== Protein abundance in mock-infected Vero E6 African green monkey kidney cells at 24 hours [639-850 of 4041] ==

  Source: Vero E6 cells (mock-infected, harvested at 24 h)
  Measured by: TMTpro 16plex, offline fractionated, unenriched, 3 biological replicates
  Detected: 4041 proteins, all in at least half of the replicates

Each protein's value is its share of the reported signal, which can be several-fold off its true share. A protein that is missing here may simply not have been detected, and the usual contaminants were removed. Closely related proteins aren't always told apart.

CYB5B (Cytochrome b5 type B): 0.039%; PHLDB2 (Pleckstrin homology like domain family B member 2): 0.039%; MRE11 (Double-strand break repair protein): 0.039%; PSMC3 (Proteasome 26S subunit, ATPase 3): 0.039%; CYB5R3 (NADH-cytochrome b5 reductase): 0.039%; A0A0D9S814 (ATPase inhibitor, mitochondrial): 0.039%; SPAG9 (Sperm associated antigen 9): 0.038%; DBN1 (Drebrin 1): 0.038%; MYH14 (Myosin heavy chain 14): 0.038%; CCDC6 (Coiled-coil domain containing 6): 0.038%; CASP3 (Caspase 3): 0.038%; OCIAD2 (OCIA domain containing 2): 0.038%; HSP90AA1 (HATPase_c domain-containing protein): 0.038%; NCBP1 (Nuclear cap binding protein subunit 1): 0.038%; VGF (VGF nerve growth factor inducible): 0.038%; BMS1 (BMS1 ribosome biogenesis factor): 0.038%; SERPINH1 (Serpin family H member 1): 0.038%; SRSF5 (Serine and arginine rich splicing factor 5): 0.038%; ASNS (Asparagine synthetase [glutamine-hydrolyzing]): 0.038%; PFDN6 (Prefoldin subunit 6): 0.038%; ATP5PB (ATP synthase peripheral stalk-membrane subunit b): 0.038%; NUCB2 (Nucleobindin 2): 0.038%; SRM (Spermidine synthase): 0.038%; LRPAP1 (LDL receptor related protein associated protein 1): 0.038%; OTUB1 (Ubiquitin thioesterase): 0.038%; MRM3 (Mitochondrial rRNA methyltransferase 3): 0.038%; HSPA2 (Heat shock protein family A (Hsp70) member 2): 0.038%; SRP68 (Signal recognition particle subunit SRP68): 0.038%; GTF3C1 (General transcription factor IIIC subunit 1): 0.038%; BRIX1 (Biogenesis of ribosomes BRX1): 0.038%.
GLS (Glutaminase): 0.037%; TNKS1BP1 (Tankyrase 1 binding protein 1): 0.037%; TPM4 (Tropomyosin 4): 0.037%; PSMA7 (Proteasome subunit alpha type): 0.037%; NDUFV1 (NADH dehydrogenase [ubiquinone] flavoprotein 1, mitochondrial): 0.037%; B2M (Beta-2-microglobulin): 0.037%; AQR (RNA helicase aquarius): 0.037%; PHPT1 (Phosphohistidine phosphatase 1): 0.037%; SLC30A9 (Solute carrier family 30 member 9): 0.037%; CUL4A (Cullin 4A): 0.037%; A0A0D9SEF9 (Large ribosomal subunit protein eL39): 0.037%; KHDRBS1 (KH RNA binding domain containing, signal transduction associated 1): 0.037%; VAPA (VAMP associated protein A): 0.037%; MICAL3 (Microtubule associated monooxygenase, calponin and LIM domain containing 3): 0.037%; GIPC1 (GIPC PDZ domain containing family member 1): 0.037%; DDX27 (DEAD-box helicase 27): 0.037%; GFPT1 (Glutamine--fructose-6-phosphate transaminase 1): 0.037%; A0A0D9RDK2 (Protein kinase domain-containing protein): 0.037%; FAM98B (Family with sequence similarity 98 member B): 0.037%; A0A0D9R2T6 (Prothymosin alpha): 0.037%; ATL3 (Atlastin GTPase 3): 0.036%; SEC23IP (SEC23 interacting protein): 0.036%; RPLP0 (60S acidic ribosomal protein P0): 0.036%; BCKDK (Protein-serine/threonine kinase): 0.036%; NACAD (NAC alpha domain containing): 0.036%; AFDN (Afadin, adherens junction formation factor): 0.036%; A0A0D9SAI1 (Prefoldin subunit 3): 0.036%; LARP7 (La ribonucleoprotein domain family member 7): 0.036%; PPP1R9A (Protein phosphatase 1 regulatory subunit 9A): 0.036%; A0A0D9SCC3 (AAA domain-containing protein): 0.036%.
COX16 (Cytochrome c oxidase assembly factor COX16): 0.036%; XPO7 (Exportin 7): 0.036%; CASC3 (CASC3 exon junction complex subunit): 0.036%; POLR2A (DNA-directed RNA polymerase subunit): 0.036%; MPP5 (Membrane palmitoylated protein 5): 0.036%; MORC4 (MORC family CW-type zinc finger 4): 0.036%; PSIP1 (PC4 and SFRS1 interacting protein 1): 0.036%; GOLM1 (Golgi membrane protein 1): 0.036%; SMCHD1 (Structural maintenance of chromosomes flexible hinge domain containing 1): 0.036%; PTGFRN (Prostaglandin F2 receptor inhibitor): 0.036%; GOLGA3 (Golgin A3): 0.036%; ACTR3 (Actin related protein 3): 0.036%; RIC8A (RIC8 guanine nucleotide exchange factor A): 0.036%; TBC1D13 (TBC1 domain family member 13): 0.036%; LTA4H (Leukotriene A(4) hydrolase): 0.036%; MANF (Mesencephalic astrocyte derived neurotrophic factor): 0.036%; THOC5 (THO complex 5): 0.036%; EXOC6B (Exocyst complex component): 0.036%; THOC2 (THO complex 2): 0.036%; YWHAZ (14_3_3 domain-containing protein): 0.036%; MICU1 (Mitochondrial calcium uptake 1): 0.036%; DARS2 (Aspartyl-tRNA synthetase 2, mitochondrial): 0.036%; PSMB3 (Proteasome subunit beta): 0.036%; HNF1B (HNF1 homeobox B): 0.036%; COPA (Coatomer subunit alpha): 0.036%; AKAP12 (A-kinase anchoring protein 12): 0.035%; RRS1 (Ribosome biogenesis regulatory protein): 0.035%; A0A0D9S8X0 (Protein kinase domain-containing protein): 0.035%; MTA2 (Metastasis associated 1 family member 2): 0.035%; A0A0D9RTH6 (Large ribosomal subunit protein bL19m): 0.035%.
PSMC6 (Proteasome 26S subunit, ATPase 6): 0.035%; UBE2I (Ubiquitin conjugating enzyme E2 I): 0.035%; TMPO (Thymopoietin): 0.035%; NCSTN (Nicastrin): 0.035%; A0A0D9RAW2 (Nascent polypeptide-associated complex subunit alpha-like UBA domain-containing protein): 0.035%; A0A0D9RZ64 (Doublecortin domain-containing protein): 0.035%; CLINT1 (Clathrin interactor 1): 0.035%; PDIA6 (Protein disulfide isomerase family A member 6): 0.035%; PC (Pyruvate carboxylase): 0.035%; AKR1A1 (Aldo-keto reductase family 1 member A1): 0.035%; SNW1 (SNW domain containing 1): 0.035%; PRKCA (Protein kinase C): 0.035%; HNRNPA1 (Heterogeneous nuclear ribonucleoprotein A1): 0.035%; AIP (Peptidylprolyl isomerase): 0.035%; UGGT1 (UDP-glucose glycoprotein glucosyltransferase 1): 0.035%; MRPL16 (Mitochondrial ribosomal protein L16): 0.035%; MYO1C (Myosin IC): 0.035%; PICALM (Phosphatidylinositol binding clathrin assembly protein): 0.035%; MOV10 (Mov10 RISC complex RNA helicase): 0.035%; A0A0D9R6H5 (Small ribosomal subunit protein uS8): 0.035%; NSUN2 (NOP2/Sun RNA methyltransferase 2): 0.034%; TCOF1 (Treacle ribosome biogenesis factor 1): 0.034%; NDC1 (NDC1 transmembrane nucleoporin): 0.034%; IVD (Isovaleryl-CoA dehydrogenase): 0.034%; CNBP (CCHC-type zinc finger nucleic acid binding protein): 0.034%; OAT (Ornithine aminotransferase): 0.034%; FRMD8 (FERM domain containing 8): 0.034%; BCLAF1 (BCL2 associated transcription factor 1): 0.034%; NSF (N-ethylmaleimide sensitive factor, vesicle fusing ATPase): 0.034%; A0A0D9S0B5 (Beta-glucuronidase): 0.034%.
SEPTIN2 (Septin 2): 0.034%; HNRNPDL (Heterogeneous nuclear ribonucleoprotein D like): 0.034%; WDR81 (WD repeat domain 81): 0.034%; MYCBP2 (MYC binding protein 2): 0.034%; LYPLA2 (Lysophospholipase 2): 0.034%; SNX8 (Sorting nexin 8): 0.034%; PUF60 (Poly(U) binding splicing factor 60): 0.034%; PPP1R18 (Protein phosphatase 1 regulatory subunit 18): 0.034%; PNN (Pinin, desmosome associated protein): 0.034%; ALDH7A1 (Aldehyde dehydrogenase 7 family member A1): 0.034%; TRIP10 (Thyroid hormone receptor interactor 10): 0.034%; ARHGAP29 (Rho GTPase activating protein 29): 0.034%; DSTN (Destrin, actin depolymerizing factor): 0.034%; PRKACA (Protein kinase cAMP-activated catalytic subunit alpha): 0.034%; PRPF4B (Pre-mRNA processing factor 4B): 0.034%; HDAC2 (Histone deacetylase 2): 0.034%; TUFM (Elongation factor Tu): 0.033%; TNS3 (Tensin 3): 0.033%; CCDC25 (Coiled-coil domain containing 25): 0.033%; PYCR2 (Pyrroline-5-carboxylate reductase): 0.033%; SMARCA1 (SWI/SNF related, matrix associated, actin dependent regulator of chromatin, subfamily a, member 1): 0.033%; USP15 (Ubiquitin carboxyl-terminal hydrolase): 0.033%; AIMP1 (Aminoacyl tRNA synthetase complex interacting multifunctional protein 1): 0.033%; NXF1 (Nuclear RNA export factor 1): 0.033%; SUPV3L1 (Suv3 like RNA helicase): 0.033%; DYNLRB2 (Dynein light chain roadblock): 0.033%; FLOT1 (Flotillin): 0.033%; NIBAN1 (Niban apoptosis regulator 1): 0.033%; PRPS2 (Phosphoribosyl pyrophosphate synthetase 2): 0.033%; ATXN2L (Ataxin 2 like): 0.033%.
A0A0D9RW11 (UBIQUITIN_CONJUGAT_2 domain-containing protein): 0.033%; UBXN1 (UBX domain protein 1): 0.033%; CMSS1 (Cms1 ribosomal small subunit homolog): 0.033%; NCBP2 (Nuclear cap-binding protein subunit 2): 0.033%; A0A0D9S9G5 (Protein kinase domain-containing protein): 0.033%; PSMC5 (Proteasome 26S subunit, ATPase 5): 0.033%; A0A0D9SB97 (60S ribosomal protein L36): 0.033%; MTCL1 (Microtubule crosslinking factor 1): 0.033%; PPP1CB (Serine/threonine-protein phosphatase): 0.033%; MAP1B (Microtubule associated protein 1B): 0.033%; NCBP3 (Nuclear cap binding subunit 3): 0.032%; SUPT4H1 (Transcription elongation factor SPT4): 0.032%; VPS53 (VPS53 subunit of GARP complex): 0.032%; NOSIP (Nitric oxide synthase-interacting protein): 0.032%; CAV1 (Caveolin): 0.032%; UGDH (UDP-glucose 6-dehydrogenase): 0.032%; POR (NADPH--cytochrome P450 reductase): 0.032%; NUP85 (Nuclear pore complex protein Nup85): 0.032%; SCIN (Scinderin): 0.032%; ARPC5L (Actin-related protein 2/3 complex subunit 5): 0.032%; QARS (Glutaminyl-tRNA synthetase): 0.032%; AP3B1 (AP-3 complex subunit beta): 0.032%; NCAPG (Non-SMC condensin I complex subunit G): 0.032%; SERBP1 (SERPINE1 mRNA binding protein 1): 0.032%; A0A0D9QUX4 (Protein kinase domain-containing protein): 0.032%; FN1 (Fibronectin 1): 0.032%; ANKHD1 (ANK_REP_REGION domain-containing protein): 0.032%; HELLS (Helicase, lymphoid specific): 0.032%; ATP5ME (ATP synthase subunit e, mitochondrial): 0.032%; CAPRIN1 (Cell cycle associated protein 1): 0.032%.
VPS26A (VPS26, retromer complex component A): 0.032%; DIDO1 (Death inducer-obliterator 1): 0.032%; APOE (Apolipoprotein E): 0.032%; CCDC93 (Coiled-coil domain containing 93): 0.032%; WASHC5 (WASH complex subunit 5): 0.032%; EMG1 (EMG1 N1-specific pseudouridine methyltransferase): 0.032%; CSDE1 (Cold shock domain containing E1): 0.032%; TPP2 (Tripeptidyl peptidase 2): 0.032%; NPEPPS (Aminopeptidase): 0.032%; SVIL (HP domain-containing protein): 0.032%; MDH2 (Malate dehydrogenase 2): 0.032%; NDUFA9 (NADH:ubiquinone oxidoreductase subunit A9): 0.031%; TUBG1 (Tubulin gamma chain): 0.031%; ESF1 (ESF1 nucleolar pre-rRNA processing protein homolog): 0.031%; TAGLN2 (Transgelin): 0.031%; CEP290 (Centrosomal protein 290): 0.031%; ACAA1 (Acetyl-CoA acyltransferase 1): 0.031%; GATB (Glutamyl-tRNA(Gln) amidotransferase subunit B, mitochondrial): 0.031%; HEBP1 (Heme binding protein 1): 0.031%; KIF2A (Kinesin-like protein): 0.031%; CA2 (Carbonic anhydrase 2): 0.031%; ECHDC3 (Enoyl-CoA hydratase domain containing 3): 0.031%; WASHC4 (WASH complex subunit 4): 0.031%; BZW1 (Basic leucine zipper and W2 domains 1): 0.031%; MYEF2 (Myelin expression factor 2): 0.031%; U2AF2 (U2 snRNP auxiliary factor large subunit): 0.031%; RCN1 (Reticulocalbin 1): 0.031%; A0A0D9QXA1 (ATP synthase subunit d, mitochondrial): 0.031%; COL6A2 (Collagen type VI alpha 2 chain): 0.031%; A0A0D9SCB8 (KOW domain-containing protein): 0.031%.
TOP1 (DNA topoisomerase I): 0.031%; MPHOSPH10 (U3 small nucleolar ribonucleoprotein protein MPP10): 0.031%.